== Gallus gallus FAM45A – UDENN domain-containing protein ==

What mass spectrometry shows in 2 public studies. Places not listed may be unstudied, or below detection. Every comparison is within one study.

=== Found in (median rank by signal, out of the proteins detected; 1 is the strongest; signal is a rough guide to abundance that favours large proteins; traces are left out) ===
• liver: rank 2900 of 5300 (1 study)

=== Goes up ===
• day 15 vs day 1 of chondrogenic culture — chondrogenic micromass cultures from chicken embryonic limb bud chondroprogenitor cells — 1.9× (n=3)
• day 6 vs day 1 of chondrogenic culture — chondrogenic micromass cultures from chicken embryonic limb bud chondroprogenitor cells — 2.1× (n=3)